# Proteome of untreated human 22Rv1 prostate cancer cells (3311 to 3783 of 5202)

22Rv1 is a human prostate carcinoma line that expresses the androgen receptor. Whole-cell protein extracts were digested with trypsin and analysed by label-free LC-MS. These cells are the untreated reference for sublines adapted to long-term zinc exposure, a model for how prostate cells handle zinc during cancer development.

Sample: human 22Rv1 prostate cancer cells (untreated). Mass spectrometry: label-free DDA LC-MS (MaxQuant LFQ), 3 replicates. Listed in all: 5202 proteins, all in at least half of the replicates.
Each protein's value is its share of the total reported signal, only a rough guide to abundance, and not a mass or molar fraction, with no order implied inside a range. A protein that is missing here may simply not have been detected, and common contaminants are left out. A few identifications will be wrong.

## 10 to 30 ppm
Gene name	Protein id	Protein
AAMP	Q13685	Angio-associated migratory cell protein
ABCC1	P33527	Multidrug resistance-associated protein 1
ABHD5	Q8WTS1	1-acylglycerol-3-phosphate O-acyltransferase ABHD5
ABI2	Q9NYB9	Abl interactor 2
ACAP2	Q15057	Arf-GAP with coiled-coil, ANK repeat and PH domain-containing protein 2
ACP2	P11117	Lysosomal acid phosphatase
ACTR10	Q9NZ32	Actin-related protein 10
ACTR3B	Q9P1U1	Actin-related protein 3B
ADAM15	Q13444	Disintegrin and metalloproteinase domain-containing protein 15
AFF4	Q9UHB7	AF4/FMR2 family member 4
AFG2B	Q9BVQ7	ATPase family gene 2 protein homolog B
AGPAT3	Q9NRZ7	1-acyl-sn-glycerol-3-phosphate acyltransferase gamma
AGPAT5	Q9NUQ2	1-acyl-sn-glycerol-3-phosphate acyltransferase epsilon
AIF1L	Q9BQI0	Allograft inflammatory factor 1-like
AKAP17A	Q02040	A-kinase anchor protein 17A
AKT1S1	Q96B36	Proline-rich AKT1 substrate 1
ANKLE2	Q86XL3	Ankyrin repeat and LEM domain-containing protein 2
ANKS1A	Q92625	Ankyrin repeat and SAM domain-containing protein 1A
ANKZF1	Q9H8Y5	tRNA endonuclease ANKZF1
ANXA8L1	Q5VT79	Annexin A8-like protein 1
APPL2	Q8NEU8	DCC-interacting protein 13-beta
ARAF	P10398	Serine/threonine-protein kinase A-Raf
ARFGAP1	Q8N6T3	ADP-ribosylation factor GTPase-activating protein 1
ARFGEF2	Q9Y6D5	Brefeldin A-inhibited guanine nucleotide-exchange protein 2
ARHGAP5	Q13017	Rho GTPase-activating protein 5
ARHGEF7	Q14155	Rho guanine nucleotide exchange factor 7
ARIH2	O95376	E3 ubiquitin-protein ligase ARIH2
ARL2BP	Q9Y2Y0	ADP-ribosylation factor-like protein 2-binding protein
ARL6IP4	Q66PJ3	ADP-ribosylation factor-like protein 6-interacting protein 4
ARPIN	Q7Z6K5	Arpin
AS3MT	Q9HBK9	Arsenite methyltransferase
ASF1B	Q9NVP2	Histone chaperone ASF1B
ATG4B	Q9Y4P1	Cysteine protease ATG4B
ATM	Q13315	Serine-protein kinase ATM
ATP6V1F	Q16864	V-type proton ATPase subunit F
ATP9A	O75110	Probable phospholipid-transporting ATPase IIA
ATXN3	P54252	Ataxin-3
AUP1	Q9Y679	Lipid droplet-regulating VLDL assembly factor AUP1
BCAM	P50895	Basal cell adhesion molecule
BCKDK	O14874	Branched-chain alpha-ketoacid dehydrogenase kinase
BICC1	Q9H694	Protein bicaudal C homolog 1
BID	P55957	BH3-interacting domain death agonist
BIRC6	Q9NR09	Dual E2 ubiquitin-conjugating enzyme/E3 ubiquitin-protein ligase BIRC6
BORCS5	Q969J3	BLOC-1-related complex subunit 5
BRD1	O95696	Bromodomain-containing protein 1
BRK1	Q8WUW1	Protein BRICK1
C9orf78	Q9NZ63	Splicing factor C9orf78
CAMSAP3	Q9P1Y5	Calmodulin-regulated spectrin-associated protein 3
CASP3	P42574	Caspase-3
CBFB	Q13951	Core-binding factor subunit beta
CCDC22	O60826	Coiled-coil domain-containing protein 22
CCDC43	Q96MW1	Coiled-coil domain-containing protein 43
CCDC88A	Q3V6T2	Girdin
CCND1	P24385	G1/S-specific cyclin-D1
CCZ1/CCZ1B	P86791	Vacuolar fusion protein CCZ1 homolog
CD2BP2	O95400	CD2 antigen cytoplasmic tail-binding protein 2
CD46	P15529	Membrane cofactor protein
CDC42BPG	Q6DT37	Serine/threonine-protein kinase MRCK gamma
CDK12	Q9NYV4	Cyclin-dependent kinase 12
CDK7	P50613	Cyclin-dependent kinase 7
CDS2	O95674	Phosphatidate cytidylyltransferase 2
CEP97	Q8IW35	Centrosomal protein of 97 kDa
CFAP298	P57076	Cilia- and flagella-associated protein 298
CHCHD2/CHCHD2P9	Q9Y6H1	Coiled-coil-helix-coiled-coil-helix domain-containing protein 2
CHMP7	Q8WUX9	Charged multivesicular body protein 7
CLDN3	O15551	Claudin-3
CLN6	Q9NWW5	Ceroid-lipofuscinosis neuronal protein 6
CNOT7	Q9UIV1	CCR4-NOT transcription complex subunit 7
CNPY3	Q9BT09	Protein canopy homolog 3
CNTNAP5	Q8WYK1	Contactin-associated protein-like 5
COMMD2	Q86X83	COMM domain-containing protein 2
COMMD3-BMI1	R4GMX3	Polycomb complex protein BMI-1
COMTD1	Q86VU5	Catechol O-methyltransferase domain-containing protein 1
COQ3	Q9NZJ6	Ubiquinone biosynthesis O-methyltransferase, mitochondrial
CORO7	P57737	Coronin-7
CRABP1	P29762	Cellular retinoic acid-binding protein 1
CRB3	Q9BUF7	Protein crumbs homolog 3
CREB1/ATF1	P16220	Cyclic AMP-responsive element-binding protein 1
CSNK1G3/CSNK1G2	Q9Y6M4	Casein kinase I isoform gamma-3
CST3	P01034	Cystatin-C
CTDSPL	O15194	CTD small phosphatase-like protein
CTPS2	Q9NRF8	CTP synthase 2
CUTC	Q9NTM9	Copper homeostasis protein cutC homolog
CWC15	Q9P013	Spliceosome-associated protein CWC15 homolog
CXADR	P78310	Coxsackievirus and adenovirus receptor
CXXC1	Q9P0U4	CXXC-type zinc finger protein 1
CYBC1	Q9BQA9	Cytochrome b-245 chaperone 1
CYP27A1	Q02318	Sterol 26-hydroxylase, mitochondrial
DAG1	Q14118	Dystroglycan 1
DCAKD	Q8WVC6	Dephospho-CoA kinase domain-containing protein
DDHD2	O94830	Triacylglycerol hydrolase DDHD2
DDX19A	Q9NUU7	ATP-dependent RNA helicase DDX19A
DDX28	Q9NUL7	Probable ATP-dependent RNA helicase DDX28
DENND4C	Q5VZ89	DENN domain-containing protein 4C
DEPTOR	Q8TB45	DEP domain-containing mTOR-interacting protein
DHCR24	Q15392	Delta(24)-sterol reductase
DHRS13	Q6UX07	Dehydrogenase/reductase SDR family member 13
DHX57	Q6P158	Putative ATP-dependent RNA helicase DHX57
DIAPH2	O60879	Protein diaphanous homolog 2
DMAP1	Q9NPF5	DNA methyltransferase 1-associated protein 1
DNAJC17	Q9NVM6	DnaJ homolog subfamily C member 17
DOCK5	Q9H7D0	Dedicator of cytokinesis protein 5
DPCD	Q9BVM2	Protein DPCD
DSCC1	Q9BVC3	Sister chromatid cohesion protein DCC1
DTNB	O60941	Dystrobrevin beta
DTX3L	Q8TDB6	E3 ubiquitin-protein ligase DTX3L
DUS1L	Q6P1R4	tRNA-dihydrouridine(16/17) synthase [NAD(P)(+)]-like
DUS2	Q9NX74	tRNA-dihydrouridine(20) synthase [NAD(P)+]-like
DUS3L	Q96G46	tRNA-dihydrouridine(47) synthase [NAD(P)(+)]-like
ECSIT	Q9BQ95	Evolutionarily conserved signaling intermediate in Toll pathway, mitochondrial
EED	O75530	Polycomb protein EED
EIF1AD	Q8N9N8	Probable RNA-binding protein EIF1AD
ERBIN	Q96RT1	Erbin
ERCC4	Q92889	DNA repair endonuclease XPF
ERGIC3	Q9Y282	Endoplasmic reticulum-Golgi intermediate compartment protein 3
ERI3	O43414	ERI1 exoribonuclease 3
ESF1	Q9H501	ESF1 homolog
EXOSC1	Q9Y3B2	Exosome complex component CSL4
FAM111A	Q96PZ2	Serine protease FAM111A
FAM20B	O75063	Glycosaminoglycan xylosylkinase
FANCD2	Q9BXW9	Fanconi anemia group D2 protein
FAR1	Q8WVX9	Fatty acyl-CoA reductase 1
FARS2	O95363	Phenylalanine--tRNA ligase, mitochondrial
FBXL18	Q96ME1	F-box/LRR-repeat protein 18
FBXO6	Q9NRD1	F-box only protein 6
FMC1	Q96HJ9	Protein FMC1 homolog
FMR1	Q06787	Fragile X messenger ribonucleoprotein 1
FOCAD	Q5VW36	Focadhesin
FUCA1	P04066	Tissue alpha-L-fucosidase
FUCA2	Q9BTY2	Plasma alpha-L-fucosidase
GID8	Q9NWU2	Glucose-induced degradation protein 8 homolog
GINS1	Q14691	DNA replication complex GINS protein PSF1
GJA1	P17302	Gap junction alpha-1 protein
GLMN	Q92990	Glomulin
GMPR2	Q9P2T1	GMP reductase 2
GOLGA1	Q92805	Golgin subfamily A member 1
GOLGA4	Q13439	Golgin subfamily A member 4
GOLGA7	Q7Z5G4	Golgin subfamily A member 7
GOLPH3	Q9H4A6	Golgi phosphoprotein 3
GON7	Q9BXV9	EKC/KEOPS complex subunit GON7
GPATCH4	Q5T3I0	G patch domain-containing protein 4
GPATCH8	Q9UKJ3	G patch domain-containing protein 8
GRK2	P25098	Beta-adrenergic receptor kinase 1
GSTM4/GSTM1	Q03013	Glutathione S-transferase Mu 4
GTF2A1	P52655	Transcription initiation factor IIA subunit 1
GTF2E1	P29083	General transcription factor IIE subunit 1
GTPBP3	Q969Y2	5-taurinomethyluridine-[tRNA] synthase subunit GTPB3, mitochondrial
GXYLT1	Q4G148	Glucoside xylosyltransferase 1
H3BN98	H3BN98	40S ribosomal protein S15a
H7C417	H7C417	CRAL-TRIO domain-containing protein
HACD2	Q6Y1H2	Very-long-chain (3R)-3-hydroxyacyl-CoA dehydratase 2
HAUS5	O94927	HAUS augmin-like complex subunit 5
HEATR6	Q6AI08	HEAT repeat-containing protein 6
HIGD1A/HIGD1C	Q9Y241	HIG1 domain family member 1A, mitochondrial
HIP1R	O75146	Huntingtin-interacting protein 1-related protein
HMG20A	Q9NP66	High mobility group protein 20A
HOOK2	Q96ED9	Protein Hook homolog 2
HOOK3	Q86VS8	Protein Hook homolog 3
HOXB13	Q92826	Homeobox protein Hox-B13
HS1BP3	Q53T59	HCLS1-binding protein 3
HSD17B2	P37059	17-beta-hydroxysteroid dehydrogenase type 2
HSD3B7	Q9H2F3	3 beta-hydroxysteroid dehydrogenase type 7
HTT	P42858	Huntingtin
IFRD1	O00458	Interferon-related developmental regulator 1
IFT25	Q9Y547	Intraflagellar transport protein 25 homolog
INTS10	Q9NVR2	Integrator complex subunit 10
INTS11	Q5TA45	Integrator complex subunit 11
INTS13	Q9NVM9	Integrator complex subunit 13
INTS2	Q9H0H0	Integrator complex subunit 2
INTS6	Q9UL03	Integrator complex subunit 6
INTS9	Q9NV88	Integrator complex subunit 9
IPO11	Q9UI26	Importin-11
ITFG1	Q8TB96	T-cell immunomodulatory protein
ITPRID2	P28290	Protein ITPRID2
JAGN1	Q8N5M9	Protein jagunal homolog 1
KAT7	O95251	Histone acetyltransferase KAT7
KIF3A	Q9Y496	Kinesin-like protein KIF3A
KIFC1	Q9BW19	Kinesin-like protein KIFC1
KPNA1	P52294	Importin subunit alpha-5
LAMA5	O15230	Laminin subunit alpha-5
LDHD	Q86WU2	Probable D-lactate dehydrogenase, mitochondrial
LENG1	Q96BZ8	Leukocyte receptor cluster member 1
LETMD1	Q6P1Q0	LETM1 domain-containing protein 1
LIMCH1	Q9UPQ0	LIM and calponin homology domains-containing protein 1
LIPA	P38571	Lysosomal acid lipase/cholesteryl ester hydrolase
LLPH	Q9BRT6	Protein LLP homolog
LMF2	Q9BU23	Lipase maturation factor 2
LPCAT3	Q6P1A2	Lysophospholipid acyltransferase 5
LPGAT1	Q92604	Acyl-CoA:lysophosphatidylglycerol acyltransferase 1
LRRC1	Q9BTT6	Leucine-rich repeat-containing protein 1
LRRC14	Q15048	Leucine-rich repeat-containing protein 14
LRRC41	Q15345	Leucine-rich repeat-containing protein 41
LRRC57	Q8N9N7	Leucine-rich repeat-containing protein 57
LRSAM1	Q6UWE0	E3 ubiquitin-protein ligase LRSAM1
LSM12	Q3MHD2	Protein LSM12
LUZP1	Q86V48	Leucine zipper protein 1
LYSMD2	Q8IV50	LysM and putative peptidoglycan-binding domain-containing protein 2
MAEA	Q7L5Y9	E3 ubiquitin-protein transferase MAEA
MAGEA1	P43355	Melanoma-associated antigen 1
MAP2K4	P45985	Dual specificity mitogen-activated protein kinase kinase 4
MAPRE3	Q9UPY8	Microtubule-associated protein RP/EB family member 3
MAZ	P56270	Myc-associated zinc finger protein
MBD2	Q9UBB5	Methyl-CpG-binding domain protein 2
MBD3	O95983	Methyl-CpG-binding domain protein 3
MECR	Q9BV79	Enoyl-[acyl-carrier-protein] reductase, mitochondrial
MED14	O60244	Mediator of RNA polymerase II transcription subunit 14
MEF2D	Q14814	Myocyte-specific enhancer factor 2D
MEN1	O00255	Menin
METTL1	Q9UBP6	tRNA (guanine-N(7)-)-methyltransferase
MGAT2	Q10469	Alpha-1,6-mannosyl-glycoprotein 2-beta-N-acetylglucosaminyltransferase
MGST3	O14880	Glutathione S-transferase 3, mitochondrial
MICOS10	Q5TGZ0	MICOS complex subunit MIC10
MMAA	Q8IVH4	Methylmalonic aciduria type A protein, mitochondrial
MMGT1	Q8N4V1	ER membrane protein complex subunit 5
MOCS3	O95396	Adenylyltransferase and sulfurtransferase MOCS3
MORC2	Q9Y6X9	ATPase MORC2
MORF4L1	Q9UBU8	Mortality factor 4-like protein 1
MORF4L2	Q15014	Mortality factor 4-like protein 2
MPHOSPH6	Q99547	M-phase phosphoprotein 6
MPZL1	O95297	Myelin protein zero-like protein 1
MRPL32	Q9BYC8	Large ribosomal subunit protein bL32m
MRPL40	Q9NQ50	Large ribosomal subunit protein mL40
MRPS12	O15235	Small ribosomal subunit protein uS12m
MRPS15	P82914	Small ribosomal subunit protein uS15m
MRPS21	P82921	Small ribosomal subunit protein bS21m
MRTFB	Q9ULH7	Myocardin-related transcription factor B
MSH3	P20585	DNA mismatch repair protein Msh3
MSI1	O43347	RNA-binding protein Musashi homolog 1
MSMP	Q1L6U9	Prostate-associated microseminoprotein
MT-ND4	P03905	NADH-ubiquinone oxidoreductase chain 4
MT-ND5	P03915	NADH-ubiquinone oxidoreductase chain 5
MTCL2	O94964	Microtubule cross-linking factor 2
MTERF4	Q7Z6M4	Transcription termination factor 4, mitochondrial
MTPAP	Q9NVV4	Poly(A) RNA polymerase, mitochondrial
MTX3	Q5HYI7	Metaxin-3
MUC13	Q9H3R2	Mucin-13
MYO1E	Q12965	Unconventional myosin-Ie
MYO5A	Q9Y4I1	Unconventional myosin-Va
NARS2	Q96I59	Asparaginyl-tRNA synthetase
NAT1	P18440	Arylamine N-acetyltransferase 1
NCBP2AS2	Q69YL0	Protein NCBP2AS2
NCOA7	Q8NI08	Nuclear receptor coactivator 7
NCOR2	Q9Y618	Nuclear receptor corepressor 2
NDUFA11	Q86Y39	NADH dehydrogenase [ubiquinone] 1 alpha subcomplex subunit 11
NDUFAF3	Q9BU61	NADH dehydrogenase [ubiquinone] 1 alpha subcomplex assembly factor 3
NEB	P20929	Nebulin
NECAP1	Q8NC96	Adaptin ear-binding coat-associated protein 1
NECTIN2	Q92692	Nectin-2
NEDD1	Q8NHV4	Protein NEDD1
NFATC2IP	Q8NCF5	NFATC2-interacting protein
NFIC	P08651	Nuclear factor 1 C-type
NGDN	Q8NEJ9	Neuroguidin
NOSIP	Q9Y314	Nitric oxide synthase-interacting protein
NPTN	Q9Y639	Neuroplastin
NRAS	P01111	GTPase NRas
NRBP2	Q9NSY0	Nuclear receptor-binding protein 2
NRM	Q8IXM6	Nurim
NSD3	Q9BZ95	Histone-lysine N-methyltransferase NSD3
NUB1	Q9Y5A7	NEDD8 ultimate buster 1
NUBPL	Q8TB37	Iron-sulfur cluster transfer protein NUBPL
NUDCD2	Q8WVJ2	NudC domain-containing protein 2
NUDT9	Q9BW91	ADP-ribose pyrophosphatase, mitochondrial
NUFIP2	Q7Z417	FMR1-interacting protein NUFIP2
NUMB	P49757	Protein numb homolog
OCC1	Q8TAD7	Overexpressed in colon carcinoma 1 protein
OCLN	Q16625	Occludin
OMA1	Q96E52	Metalloendopeptidase OMA1, mitochondrial
ORC2	Q13416	Origin recognition complex subunit 2
OTUD4	Q01804	OTU domain-containing protein 4
OVCA2	Q8WZ82	Esterase OVCA2
OXR1	Q8N573	Oxidation resistance protein 1
PACS1	Q6VY07	Phosphofurin acidic cluster sorting protein 1
PACSIN3	Q9UKS6	Protein kinase C and casein kinase substrate in neurons protein 3
PAFAH2	Q99487	Platelet-activating factor acetylhydrolase 2, cytoplasmic
PAH	P00439	Phenylalanine-4-hydroxylase
PAM16	Q9Y3D7	Mitochondrial import inner membrane translocase subunit TIM16
PAN2	Q504Q3	PAN2-PAN3 deadenylation complex catalytic subunit PAN2
PARP14	Q460N5	Protein mono-ADP-ribosyltransferase PARP14
PCCA	P05165	Propionyl-CoA carboxylase alpha chain, mitochondrial
PCF11	O94913	Pre-mRNA cleavage complex 2 protein Pcf11
PCID2	Q5JVF3	PCI domain-containing protein 2
PDE6D	O43924	Retinal rod rhodopsin-sensitive cGMP 3',5'-cyclic phosphodiesterase subunit delta
PDP1	Q9P0J1	[Pyruvate dehydrogenase [acetyl-transferring]]-phosphatase 1, mitochondrial
PDZD11	Q5EBL8	PDZ domain-containing protein 11
PELO	Q9BRX2	Protein pelota homolog
PEX1	O43933	Peroxisomal ATPase PEX1
PEX14	O75381	Peroxisomal membrane protein PEX14
PEX26	Q7Z412	Peroxisome assembly protein 26
PEX6	Q13608	Peroxisomal ATPase PEX6
PHF14	O94880	PHD finger protein 14
PI4K2A	Q9BTU6	Phosphatidylinositol 4-kinase type 2-alpha
PI4KB	Q9UBF8	Phosphatidylinositol 4-kinase beta
PIK3C3	Q8NEB9	Phosphatidylinositol 3-kinase catalytic subunit type 3
PIKFYVE	Q9Y2I7	1-phosphatidylinositol 3-phosphate 5-kinase
PKN1	Q16512	Serine/threonine-protein kinase N1
PLOD2	O00469	Procollagen-lysine,2-oxoglutarate 5-dioxygenase 2
PLPP6	Q8IY26	Polyisoprenoid diphosphate/phosphate phosphohydrolase PLPP6
POLD3	Q15054	DNA polymerase delta subunit 3
POLE	Q07864	DNA polymerase epsilon catalytic subunit A
POLR1E	Q9GZS1	DNA-directed RNA polymerase I subunit RPA49
POLR2G	P62487	DNA-directed RNA polymerase II subunit RPB7
POLR3B	Q9NW08	DNA-directed RNA polymerase III subunit RPC2
POM121C/POM121	A8CG34	Nuclear envelope pore membrane protein POM 121C
POU2F1/POU2F3/POU2F2	P14859	POU domain, class 2, transcription factor 1
PPM1F	P49593	Protein phosphatase 1F
PPP1R13L	Q8WUF5	RelA-associated inhibitor
PPP1R9B	Q96SB3	Neurabin-2
PPP2R5A	Q15172	Serine/threonine-protein phosphatase 2A 56 kDa regulatory subunit alpha isoform
PPP2R5C	Q13362	Serine/threonine-protein phosphatase 2A 56 kDa regulatory subunit gamma isoform
PRAF2	O60831	PRA1 family protein 2
PRC1	O43663	Protein regulator of cytokinesis 1
PRIM2	P49643	DNA primase large subunit
PRKAB1	Q9Y478	5'-AMP-activated protein kinase subunit beta-1
PRKAR2B	P31323	cAMP-dependent protein kinase type II-beta regulatory subunit
PRKCI	P41743	Protein kinase C iota type
PSEN1	P49768	Presenilin-1
PSME3IP1	Q9GZU8	PSME3-interacting protein
PSME4	Q14997	Proteasome activator complex subunit 4
PSMG4	Q5JS54	Proteasome assembly chaperone 4
PTK2B	Q14289	Protein-tyrosine kinase 2-beta
PTPRF	P10586	Receptor-type tyrosine-protein phosphatase F
PTX3	P26022	Pentraxin-related protein PTX3
PXN	P49023	Paxillin
QDPR	P09417	Dihydropteridine reductase
RAB32	Q13637	Ras-related protein Rab-32
RABGAP1	Q9Y3P9	Rab GTPase-activating protein 1
RABIF	P47224	Guanine nucleotide exchange factor MSS4
RABL6	Q3YEC7	Rab-like protein 6
RACGAP1	Q9H0H5	Rac GTPase-activating protein 1
RAD50	Q92878	DNA repair protein RAD50
RAMAC	Q9BTL3	RNA guanine-N7 methyltransferase activating subunit
RASA1	P20936	Ras GTPase-activating protein 1
RBM19	Q9Y4C8	Probable RNA-binding protein 19
RETREG3	Q86VR2	Reticulophagy regulator 3
RFX1	P22670	MHC class II regulatory factor RFX1
RHOT1	Q8IXI2	Mitochondrial Rho GTPase 1
RIDA	P52758	2-iminobutanoate/2-iminopropanoate deaminase
RILPL1	Q5EBL4	RILP-like protein 1
RIPK1	Q13546	Receptor-interacting serine/threonine-protein kinase 1
RMC1	Q96DM3	Regulator of MON1-CCZ1 complex
RNF14	Q9UBS8	E3 ubiquitin-protein ligase RNF14
RNF2	Q99496	E3 ubiquitin-protein ligase RING2
RNGTT	O60942	mRNA-capping enzyme
RPP40	O75818	Ribonuclease P protein subunit p40
RPUSD2	Q8IZ73	Pseudouridylate synthase RPUSD2
RRAS	P10301	Ras-related protein R-Ras
RRAS2	P62070	Ras-related protein R-Ras2
RRM2B	Q7LG56	Ribonucleoside-diphosphate reductase subunit M2 B
RSRC2	Q7L4I2	Arginine/serine-rich coiled-coil protein 2
RSU1	Q15404	Ras suppressor protein 1
RXRB/RXRG	P28702	Retinoic acid receptor RXR-beta
SAAL1	Q96ER3	Protein SAAL1
SAMD1	Q6SPF0	Sterile alpha motif domain-containing protein 1
SCAMP4	Q969E2	Secretory carrier-associated membrane protein 4
SCPEP1	Q9HB40	Retinoid-inducible serine carboxypeptidase
SCRN2	Q96FV2	Secernin-2
SEC11C	Q9BY50	Signal peptidase complex catalytic subunit SEC11C
SEC24D	O94855	Protein transport protein Sec24D
SELENOH	Q8IZQ5	Selenoprotein H
SELENOO	Q9BVL4	Protein adenylyltransferase SelO, mitochondrial
SEPHS2	Q99611	Selenide, water dikinase 2
SETD1A	O15047	Histone-lysine N-methyltransferase SETD1A
SH2D4A	Q9H788	SH2 domain-containing protein 4A
SH3GLB1	Q9Y371	Endophilin-B1
SIRT1	Q96EB6	NAD-dependent protein deacetylase sirtuin-1
SLAIN2	Q9P270	SLAIN motif-containing protein 2
SLC16A3	O15427	Monocarboxylate transporter 4
SLC25A15	Q9Y619	Mitochondrial ornithine transporter 1
SLC25A19	Q9HC21	Mitochondrial thiamine pyrophosphate carrier
SLC27A2	O14975	Long-chain fatty acid transport protein 2
SLC27A4	Q6P1M0	Long-chain fatty acid transport protein 4
SLC30A7	Q8NEW0	Zinc transporter 7
SLC4A1AP	Q9BWU0	Kanadaptin
SLC9A1	P19634	Sodium/hydrogen exchanger 1
SMAD3	P84022	Mothers against decapentaplegic homolog 3
SMAP2	Q8WU79	Stromal membrane-associated protein 2
SMARCAL1	Q9NZC9	SWI/SNF-related matrix-associated actin-dependent regulator of chromatin subfamily A-like protein 1
SMC1B	Q8NDV3	Structural maintenance of chromosomes protein 1B
SMG8	Q8ND04	Nonsense-mediated mRNA decay factor SMG8
SMIM20	Q8N5G0	Small integral membrane protein 20
SNAP29	O95721	Synaptosomal-associated protein 29
SNRPC	P09234	U1 small nuclear ribonucleoprotein C
SNX17	Q15036	Sorting nexin-17
SPICE1	Q8N0Z3	Spindle and centriole-associated protein 1
SPRYD7	Q5W111	SPRY domain-containing protein 7
SPTLC2	O15270	Serine palmitoyltransferase 2
SRA1	Q9HD15	Steroid receptor RNA activator 1
SSNA1	O43805	Microtubule nucleation factor SSNA1
STAM2	O75886	Signal transducing adapter molecule 2
STARD3NL	O95772	STARD3 N-terminal-like protein
STAT5B	P51692	Signal transducer and activator of transcription 5B
STK38	Q15208	Serine/threonine-protein kinase 38
STX6	O43752	Syntaxin-6
STX8	Q9UNK0	Syntaxin-8
SUGP2	Q8IX01	SURP and G-patch domain-containing protein 2
SUMF1	Q8NBK3	Formylglycine-generating enzyme
SURF1	Q15526	Surfeit locus protein 1
SV2A	Q7L0J3	Synaptic vesicle glycoprotein 2A
SZRD1	Q7Z422	SUZ RNA-binding domain-containing
TACC2	O95359	Transforming acidic coiled-coil-containing protein 2
TAF9B	Q9HBM6	Transcription initiation factor TFIID subunit 9B
TAOK1	Q7L7X3	Serine/threonine-protein kinase TAO1
TASOR	Q9UK61	Protein TASOR
TAX1BP3	O14907	Tax1-binding protein 3
TBC1D24	Q9ULP9	TBC1 domain family member 24
TBC1D9B	Q66K14	TBC1 domain family member 9B
TBCC	Q15814	Tubulin-specific chaperone C
TBX3	O15119	T-box transcription factor TBX3
TCAF1	Q9Y4C2	TRPM8 channel-associated factor 1
TCIRG1	Q13488	V-type proton ATPase 116 kDa subunit a 3
TDP2	O95551	Tyrosyl-DNA phosphodiesterase 2
TDRKH	Q9Y2W6	Tudor and KH domain-containing protein
TFAP2A	P05549	Transcription factor AP-2-alpha
THEM4	Q5T1C6	Acyl-coenzyme A thioesterase THEM4
TIMM21	Q9BVV7	Mitochondrial import inner membrane translocase subunit Tim21
TK1	P04183	Thymidine kinase, cytosolic
TMEM192	Q8IY95	Transmembrane protein 192
TMEM201	Q5SNT2	Transmembrane protein 201
TMEM209	Q96SK2	Transmembrane protein 209
TMEM230	Q96A57	Transmembrane protein 230
TMEM263	Q8WUH6	Transmembrane protein 263
TMEM30A	Q9NV96	Cell cycle control protein 50A
TMEM68	Q96MH6	DGAT1/2-independent enzyme synthesizing storage lipids
TMEM97	Q5BJF2	Sigma intracellular receptor 2
TMF1	P82094	TATA element modulatory factor
TMTC3	Q6ZXV5	Protein O-mannosyl-transferase TMTC3
TMUB1	Q9BVT8	Transmembrane and ubiquitin-like domain-containing protein 1
TPRKB	Q9Y3C4	EKC/KEOPS complex subunit TPRKB
TRAFD1	O14545	TRAF-type zinc finger domain-containing protein 1
TRIM56	Q9BRZ2	E3 ubiquitin-protein ligase TRIM56
TRIM59	Q8IWR1	Tripartite motif-containing protein 59
TRMT1	Q9NXH9	tRNA (guanine(26)-N(2))-dimethyltransferase
TRMT10A	Q8TBZ6	tRNA methyltransferase 10 homolog A
TSEN34	Q9BSV6	tRNA-splicing endonuclease subunit Sen34
TTC38	Q5R3I4	Tetratricopeptide repeat protein 38
TTC4	O95801	Tetratricopeptide repeat protein 4
TUBGCP6	Q96RT7	Gamma-tubulin complex component 6
TXLNG	Q9NUQ3	Gamma-taxilin
TXNL4A	P83876	Thioredoxin-like protein 4A
UACA	Q9BZF9	Uveal autoantigen with coiled-coil domains and ankyrin repeats
UBE2Q1	Q7Z7E8	Ubiquitin-conjugating enzyme E2 Q1
UBP1	Q9NZI7	Upstream-binding protein 1
UBR1	Q8IWV7	E3 ubiquitin-protein ligase UBR1
URB1	O60287	Nucleolar pre-ribosomal-associated protein 1
URGCP	Q8TCY9	Up-regulator of cell proliferation
USP13	Q92995	Ubiquitin carboxyl-terminal hydrolase 13
USP19	O94966	Ubiquitin carboxyl-terminal hydrolase 19
USP24	Q9UPU5	Ubiquitin carboxyl-terminal hydrolase 24
USP34	Q70CQ2	Ubiquitin carboxyl-terminal hydrolase 34
USP4	Q13107	Ubiquitin carboxyl-terminal hydrolase 4
VAMP7	P51809	Vesicle-associated membrane protein 7
VIPAS39	Q9H9C1	Spermatogenesis-defective protein 39 homolog
VKORC1L1	Q8N0U8	Vitamin K epoxide reductase complex subunit 1-like protein 1
VPS28	Q9UK41	Vacuolar protein sorting-associated protein 28 homolog
VPS39	Q96JC1	Vam6/Vps39-like protein
VPS53	Q5VIR6	Vacuolar protein sorting-associated protein 53 homolog
WARS2	Q9UGM6	Tryptophan--tRNA ligase, mitochondrial
WASF2	Q9Y6W5	Actin-binding protein WASF2
WASL	O00401	Actin nucleation-promoting factor WASL
WDFY1	Q8IWB7	WD repeat and FYVE domain-containing protein 1
WDR13	Q9H1Z4	WD repeat-containing protein 13
WDR70	Q9NW82	WD repeat-containing protein 70
WDR91	A4D1P6	WD repeat-containing protein 91
WIPF2	Q8TF74	WAS/WASL-interacting protein family member 2
XPNPEP3	Q9NQH7	Xaa-Pro aminopeptidase 3
YIPF2	Q9BWQ6	Protein YIPF2
ZFAND1	Q8TCF1	AN1-type zinc finger protein 1
ZMYM4	Q5VZL5	Zinc finger MYM-type protein 4
ZNF346	Q9UL40	Zinc finger protein 346
ZNF428	Q96B54	Zinc finger protein 428
ZNF687	Q8N1G0	Zinc finger protein 687
ZNF787	Q6DD87	Zinc finger protein 787
ZWILCH	Q9H900	Protein zwilch homolog